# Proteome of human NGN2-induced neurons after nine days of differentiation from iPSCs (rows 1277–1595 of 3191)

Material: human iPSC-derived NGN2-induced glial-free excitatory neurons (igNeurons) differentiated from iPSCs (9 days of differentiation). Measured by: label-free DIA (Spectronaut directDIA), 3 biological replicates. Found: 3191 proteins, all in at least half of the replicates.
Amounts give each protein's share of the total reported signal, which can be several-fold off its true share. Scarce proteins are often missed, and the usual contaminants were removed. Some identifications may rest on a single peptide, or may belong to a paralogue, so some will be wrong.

| Gene | Accession | Share (ppm) | Detected in |
| --- | --- | --- | --- |
| PRCP | P42785 | 110 | 3/3 |
| ISYNA1 | Q9NPH2 | 110 | 3/3 |
| PDCD5 | O14737 | 110 | 3/3 |
| THRAP3 | Q9Y2W1 | 110 | 3/3 |
| GET3 | O43681 | 100 | 3/3 |
| SEC22B | O75396 | 100 | 3/3 |
| ATL1 | Q8WXF7 | 100 | 3/3 |
| ASAP1 | Q9ULH1 | 100 | 3/3 |
| QDPR | P09417 | 100 | 3/3 |
| NEUROG2 | Q9H2A3 | 100 | 3/3 |
| MPP2 | Q14168 | 100 | 3/3 |
| GNAZ | P19086 | 100 | 3/3 |
| HRAS | P01112 | 100 | 3/3 |
| CPSF1 | Q10570 | 100 | 3/3 |
| CTR9 | Q6PD62 | 100 | 3/3 |
| CDC5L | Q99459 | 100 | 3/3 |
| CBR1 | P16152 | 100 | 3/3 |
| LSM6 | P62312 | 100 | 3/3 |
| SCAMP5 | Q8TAC9 | 100 | 3/3 |
| SMARCB1 | Q12824 | 100 | 3/3 |
| IDH3A | P50213 | 100 | 3/3 |
| CRK | P46108 | 100 | 3/3 |
| WBP11 | Q9Y2W2 | 100 | 3/3 |
| COPS4 | Q9BT78 | 100 | 3/3 |
| NECTIN2 | Q92692 | 100 | 3/3 |
| SH3GLB2 | Q9NR46 | 100 | 3/3 |
| UBL5 | Q9BZL1 | 100 | 3/3 |
| CNTNAP5 | Q8WYK1 | 100 | 3/3 |
| BPNT1 | O95861 | 100 | 3/3 |
| GPSM1 | Q86YR5 | 100 | 3/3 |
| COPB2 | P35606 | 100 | 3/3 |
| FARSA | Q9Y285 | 100 | 3/3 |
| RPS26 | P62854 | 100 | 3/3 |
| PSMD12 | O00232 | 100 | 3/3 |
| KTN1 | Q86UP2 | 100 | 3/3 |
| PGAM5 | Q96HS1 | 100 | 3/3 |
| TMX4 | Q9H1E5 | 100 | 3/3 |
| SH3PXD2B | A1X283 | 100 | 3/3 |
| PHF5A | Q7RTV0 | 100 | 3/3 |
| DPM1 | O60762 | 100 | 3/3 |
| DYNC1I1 | O14576 | 100 | 3/3 |
| DCAKD | Q8WVC6 | 100 | 3/3 |
| DNAJC13 | O75165 | 100 | 3/3 |
| CBL | P22681 | 100 | 3/3 |
| KATNAL1 | Q9BW62 | 100 | 3/3 |
| POLR2E | P19388 | 100 | 3/3 |
| SLC25A10 | Q9UBX3 | 100 | 3/3 |
| YIPF5 | Q969M3 | 100 | 3/3 |
| FIS1 | Q9Y3D6 | 99 | 3/3 |
| AK3 | Q9UIJ7 | 99 | 3/3 |
| SAMM50 | Q9Y512 | 99 | 3/3 |
| NASP | P49321 | 99 | 3/3 |
| UBE3A | Q05086 | 99 | 3/3 |
| FXYD6 | Q9H0Q3 | 99 | 3/3 |
| ANK2 | Q01484 | 99 | 3/3 |
| DUSP3 | P51452 | 98 | 3/3 |
| HDGF | P51858 | 98 | 3/3 |
| NDUFA2 | O43678 | 98 | 3/3 |
| JPT1 | Q9UK76 | 98 | 3/3 |
| MOGS | Q13724 | 98 | 3/3 |
| ENOPH1 | Q9UHY7 | 98 | 3/3 |
| FABP3 | P05413 | 98 | 3/3 |
| GNG4 | P50150 | 98 | 3/3 |
| FNBP1L | Q5T0N5 | 98 | 3/3 |
| GFUS | Q13630 | 98 | 3/3 |
| SKIC2 | Q15477 | 98 | 3/3 |
| GPM6A | P51674 | 98 | 3/3 |
| UBE2T | Q9NPD8 | 98 | 2/3 |
| DAZAP1 | Q96EP5 | 97 | 3/3 |
| PARP1 | P09874 | 97 | 3/3 |
| TPM4 | P67936 | 97 | 3/3 |
| CUL1 | Q13616 | 97 | 3/3 |
| EDF1 | O60869 | 97 | 3/3 |
| CTNND2 | Q9UQB3 | 97 | 3/3 |
| ROBO2 | Q9HCK4 | 97 | 3/3 |
| AKR7A2 | O43488 | 97 | 3/3 |
| PDAP1 | Q13442 | 97 | 3/3 |
| CLIC4 | Q9Y696 | 97 | 3/3 |
| RAB3B | P20337 | 97 | 3/3 |
| NUP35 | Q8NFH5 | 97 | 3/3 |
| UBA3 | Q8TBC4 | 96 | 3/3 |
| UBE2L3 | P68036 | 96 | 3/3 |
| SLC25A12 | O75746 | 96 | 3/3 |
| DLG4 | P78352 | 96 | 3/3 |
| SF1 | Q15637 | 96 | 3/3 |
| PPP5C | P53041 | 96 | 3/3 |
| GALNT2 | Q10471 | 96 | 3/3 |
| VAPB | O95292 | 95 | 3/3 |
| DTD1 | Q8TEA8 | 95 | 3/3 |
| NAXE | Q8NCW5 | 95 | 3/3 |
| CDC42BPB | Q9Y5S2 | 95 | 3/3 |
| KHDRBS3 | O75525 | 95 | 3/3 |
| HEXB | P07686 | 95 | 3/3 |
| USP9X | Q93008 | 95 | 3/3 |
| ALDH9A1 | P49189 | 95 | 3/3 |
| STRBP | Q96SI9 | 95 | 3/3 |
| PTGR3 | Q8N4Q0 | 95 | 3/3 |
| EML1 | O00423 | 95 | 3/3 |
| SEPTIN11 | Q9NVA2 | 94 | 3/3 |
| PAK1 | Q13153 | 94 | 3/3 |
| AP2S1 | P53680 | 94 | 3/3 |
| LUC7L2 | Q9Y383 | 93 | 3/3 |
| TFG | Q92734 | 93 | 3/3 |
| COPS7B | Q9H9Q2 | 93 | 3/3 |
| TMEM43 | Q9BTV4 | 93 | 3/3 |
| COPS8 | Q99627 | 93 | 3/3 |
| UGDH | O60701 | 93 | 3/3 |
| SNRPB2 | P08579 | 93 | 3/3 |
| MAT2B | Q9NZL9 | 93 | 3/3 |
| CASK | O14936 | 92 | 3/3 |
| GAPVD1 | Q14C86 | 92 | 3/3 |
| VPS26A | O75436 | 92 | 3/3 |
| CUL2 | Q13617 | 92 | 3/3 |
| UBQLN1 | Q9UMX0 | 92 | 3/3 |
| STMN2 | Q93045 | 91 | 3/3 |
| TFRC | P02786 | 91 | 3/3 |
| AGFG1 | P52594 | 91 | 3/3 |
| ARHGAP35 | Q9NRY4 | 91 | 3/3 |
| OPTN | Q96CV9 | 91 | 3/3 |
| RBM12 | Q9NTZ6 | 91 | 3/3 |
| COPG1 | Q9Y678 | 91 | 3/3 |
| COPS3 | Q9UNS2 | 90 | 3/3 |
| CAP2 | P40123 | 90 | 3/3 |
| OGT | O15294 | 90 | 3/3 |
| EIF3I | Q13347 | 90 | 3/3 |
| RPL32 | P62910 | 90 | 3/3 |
| GRIP1 | Q9Y3R0 | 90 | 3/3 |
| HIBCH | Q6NVY1 | 90 | 3/3 |
| MAP4K4 | O95819 | 90 | 3/3 |
| SLC7A5 | Q01650 | 90 | 3/3 |
| JPT2 | Q9H910 | 90 | 3/3 |
| NIPSNAP2 | O75323 | 90 | 3/3 |
| CDK5 | Q00535 | 90 | 3/3 |
| CAPNS1 | P04632 | 90 | 3/3 |
| ARAP1 | Q96P48 | 90 | 3/3 |
| ACAD8 | Q9UKU7 | 90 | 3/3 |
| SRGAP3 | O43295 | 89 | 3/3 |
| DNAJC8 | O75937 | 89 | 3/3 |
| PTPN11 | Q06124 | 89 | 3/3 |
| CPOX | P36551 | 89 | 3/3 |
| KIF21B | O75037 | 89 | 3/3 |
| SULT4A1 | Q9BR01 | 89 | 3/3 |
| MAVS | Q7Z434 | 89 | 3/3 |
| JAM3 | Q9BX67 | 89 | 3/3 |
| PSMD6 | Q15008 | 89 | 3/3 |
| GLB1 | P16278 | 88 | 3/3 |
| ZC3H14 | Q6PJT7 | 88 | 3/3 |
| PLXNA1 | Q9UIW2 | 88 | 3/3 |
| ANP32E | Q9BTT0 | 88 | 3/3 |
| ABAT | P80404 | 88 | 3/3 |
| PFKL | P17858 | 88 | 3/3 |
| NUDT3 | O95989 | 88 | 3/3 |
| DHCR24 | Q15392 | 88 | 3/3 |
| AP3D1 | O14617 | 88 | 3/3 |
| FDFT1 | P37268 | 88 | 3/3 |
| RNMT | O43148 | 87 | 3/3 |
| H1-10 | Q92522 | 87 | 3/3 |
| EIF2S2 | P20042 | 87 | 3/3 |
| ENO3 | P13929 | 87 | 3/3 |
| DEK | P35659 | 87 | 3/3 |
| PTPN9 | P43378 | 86 | 3/3 |
| UFD1 | Q92890 | 86 | 3/3 |
| ADSL | P30566 | 86 | 3/3 |
| TLN2 | Q9Y4G6 | 85 | 3/3 |
| GRSF1 | Q12849 | 85 | 3/3 |
| STT3B | Q8TCJ2 | 85 | 3/3 |
| PCNP | Q8WW12 | 85 | 3/3 |
| ETHE1 | O95571 | 85 | 3/3 |
| APOE | P02649 | 85 | 3/3 |
| ACYP1 | P07311 | 85 | 3/3 |
| SEZ6L2 | Q6UXD5 | 85 | 3/3 |
| SCFD1 | Q8WVM8 | 85 | 3/3 |
| SAR1A | Q9NR31 | 85 | 3/3 |
| FLOT2 | Q14254 | 85 | 3/3 |
| NBEA | Q8NFP9 | 84 | 3/3 |
| CDH2 | P19022 | 84 | 3/3 |
| KPNA2 | P52292 | 84 | 3/3 |
| NAGA | P17050 | 84 | 3/3 |
| UBE2E1 | P51965 | 84 | 3/3 |
| PABPC4 | Q13310 | 84 | 3/3 |
| NOVA1 | P51513 | 84 | 3/3 |
| TES | Q9UGI8 | 83 | 3/3 |
| SNRPC | P09234 | 83 | 3/3 |
| NT5C2 | P49902 | 83 | 3/3 |
| RPL9 | P32969 | 83 | 3/3 |
| NSUN2 | Q08J23 | 83 | 3/3 |
| CPVL | Q9H3G5 | 83 | 3/3 |
| MRPS23 | Q9Y3D9 | 83 | 3/3 |
| CRACD | Q6ZU35 | 83 | 3/3 |
| PCCA | P05165 | 83 | 3/3 |
| SRPRB | Q9Y5M8 | 83 | 3/3 |
| ZNF512 | Q96ME7 | 83 | 3/3 |
| TP53BP1 | Q12888 | 83 | 3/3 |
| MAP2K4 | P45985 | 83 | 3/3 |
| TJP2 | Q9UDY2 | 82 | 3/3 |
| ENY2 | Q9NPA8 | 82 | 3/3 |
| ECPAS | Q5VYK3 | 82 | 3/3 |
| HM13 | Q8TCT9 | 82 | 3/3 |
| SPOCK1 | Q08629 | 82 | 3/3 |
| KRAS | P01116 | 82 | 3/3 |
| TPP1 | O14773 | 82 | 3/3 |
| UBTF | P17480 | 82 | 3/3 |
| GGCT | O75223 | 82 | 3/3 |
| ACTR10 | Q9NZ32 | 82 | 3/3 |
| SLC17A6 | Q9P2U8 | 82 | 3/3 |
| PRRC2C | Q9Y520 | 82 | 3/3 |
| RPL15 | P61313 | 82 | 3/3 |
| CHD4 | Q14839 | 82 | 3/3 |
| FUCA1 | P04066 | 81 | 3/3 |
| NDUFB4 | O95168 | 81 | 3/3 |
| XPOT | O43592 | 81 | 3/3 |
| INPP4A | Q96PE3 | 81 | 3/3 |
| SRCIN1 | Q9C0H9 | 81 | 3/3 |
| RUNDC3A | Q59EK9 | 81 | 3/3 |
| ARG2 | P78540 | 81 | 3/3 |
| NAXD | Q8IW45 | 81 | 3/3 |
| MVP | Q14764 | 81 | 3/3 |
| AGPAT1 | Q99943 | 81 | 3/3 |
| MB21D2 | Q8IYB1 | 81 | 3/3 |
| NRDC | O43847 | 80 | 3/3 |
| OSBP | P22059 | 80 | 3/3 |
| OSBPL8 | Q9BZF1 | 80 | 3/3 |
| LSM2 | Q9Y333 | 80 | 3/3 |
| ABHD6 | Q9BV23 | 80 | 3/3 |
| EIF3G | O75821 | 80 | 3/3 |
| TOMM40 | O96008 | 80 | 3/3 |
| FLVCR1 | Q9Y5Y0 | 80 | 3/3 |
| SH3GL1 | Q99961 | 79 | 3/3 |
| KIF1A | Q12756 | 79 | 3/3 |
| ALDH18A1 | P54886 | 79 | 3/3 |
| F11R | Q9Y624 | 79 | 3/3 |
| ZMPSTE24 | O75844 | 79 | 3/3 |
| XPO7 | Q9UIA9 | 78 | 3/3 |
| MVD | P53602 | 78 | 3/3 |
| EEF1A1 | P68104 | 78 | 3/3 |
| PRTFDC1 | Q9NRG1 | 78 | 3/3 |
| PLEC | Q15149 | 78 | 3/3 |
| PABPN1 | Q86U42 | 78 | 3/3 |
| SRC | P12931 | 78 | 3/3 |
| NDUFA13 | Q9P0J0 | 78 | 3/3 |
| NAA15 | Q9BXJ9 | 78 | 3/3 |
| EIF4B | P23588 | 77 | 3/3 |
| FERMT2 | Q96AC1 | 77 | 3/3 |
| PLEKHA5 | Q9HAU0 | 77 | 3/3 |
| DDI2 | Q5TDH0 | 77 | 3/3 |
| HSPA6 | P17066 | 77 | 3/3 |
| S100A10 | P60903 | 77 | 3/3 |
| HECTD4 | Q9Y4D8 | 77 | 3/3 |
| MAP2K2 | P36507 | 77 | 3/3 |
| EPN1 | Q9Y6I3 | 77 | 3/3 |
| PIP4K2B | P78356 | 77 | 3/3 |
| IFT27 | Q9BW83 | 77 | 3/3 |
| FKBP8 | Q14318 | 77 | 3/3 |
| PPOX | P50336 | 77 | 3/3 |
| HGS | O14964 | 77 | 3/3 |
| PALS2 | Q9NZW5 | 76 | 3/3 |
| UCHL3 | P15374 | 76 | 3/3 |
| MAGED2 | Q9UNF1 | 76 | 3/3 |
| LRRC4B | Q9NT99 | 76 | 3/3 |
| UMPS | P11172 | 76 | 3/3 |
| GPC1 | P35052 | 76 | 3/3 |
| DMXL2 | Q8TDJ6 | 76 | 3/3 |
| TACC2 | O95359 | 76 | 3/3 |
| LSM4 | Q9Y4Z0 | 76 | 3/3 |
| UBE2Z | Q9H832 | 76 | 3/3 |
| PMPCA | Q10713 | 76 | 3/3 |
| SMU1 | Q2TAY7 | 75 | 3/3 |
| PPFIA3 | O75145 | 75 | 3/3 |
| FAHD2A | Q96GK7 | 75 | 3/3 |
| KIAA1217 | Q5T5P2 | 75 | 3/3 |
| GRIPAP1 | Q4V328 | 75 | 3/3 |
| ASMTL | O95671 | 75 | 3/3 |
| MTCH1 | Q9NZJ7 | 75 | 3/3 |
| RPA3 | P35244 | 75 | 3/3 |
| PPIP5K2 | O43314 | 75 | 3/3 |
| MYO1E | Q12965 | 75 | 2/3 |
| HSP90AB4P | Q58FF6 | 74 | 3/3 |
| RAP1A | P62834 | 74 | 3/3 |
| SFXN3 | Q9BWM7 | 74 | 3/3 |
| SEPTIN5 | Q99719 | 74 | 3/3 |
| RPA2 | P15927 | 74 | 3/3 |
| IPO7 | O95373 | 74 | 3/3 |
| AGAP3 | Q96P47 | 74 | 3/3 |
| PELP1 | Q8IZL8 | 74 | 3/3 |
| LGALS3BP | Q08380 | 74 | 3/3 |
| ETF1 | P62495 | 74 | 3/3 |
| FLII | Q13045 | 73 | 3/3 |
| MESD | Q14696 | 73 | 3/3 |
| SLC27A4 | Q6P1M0 | 73 | 3/3 |
| MEAK7 | Q6P9B6 | 73 | 3/3 |
| PYCR1 | P32322 | 73 | 3/3 |
| CEMIP2 | Q9UHN6 | 73 | 3/3 |
| RBM10 | P98175 | 73 | 3/3 |
| TIMM13 | Q9Y5L4 | 73 | 3/3 |
| CHMP5 | Q9NZZ3 | 73 | 3/3 |
| GALNT16 | Q8N428 | 73 | 3/3 |
| NDUFA8 | P51970 | 73 | 3/3 |
| MTX2 | O75431 | 73 | 3/3 |
| TMEM11 | P17152 | 72 | 3/3 |
| EPHA1 | P21709 | 72 | 3/3 |
| THYN1 | Q9P016 | 72 | 3/3 |
| TM9SF2 | Q99805 | 72 | 3/3 |
| SLC1A5 | Q15758 | 72 | 3/3 |
| PPME1 | Q9Y570 | 72 | 3/3 |
| RAB4A | P20338 | 72 | 3/3 |
| PPP2R2A | P63151 | 72 | 3/3 |
| ACTN1 | P12814 | 72 | 3/3 |
| CAMKV | Q8NCB2 | 72 | 3/3 |
| CHCHD3 | Q9NX63 | 71 | 3/3 |
| ISOC1 | Q96CN7 | 71 | 3/3 |
| DNM2 | P50570 | 71 | 3/3 |
| CD59 | P13987 | 71 | 3/3 |
| WDR5 | P61964 | 71 | 3/3 |
| RAB2B | Q8WUD1 | 71 | 3/3 |
| NDUFB9 | Q9Y6M9 | 71 | 3/3 |
| TIGAR | Q9NQ88 | 71 | 3/3 |
| CRELD1 | Q96HD1 | 71 | 3/3 |
| PNPT1 | Q8TCS8 | 70 | 3/3 |
| PPIL1 | Q9Y3C6 | 70 | 3/3 |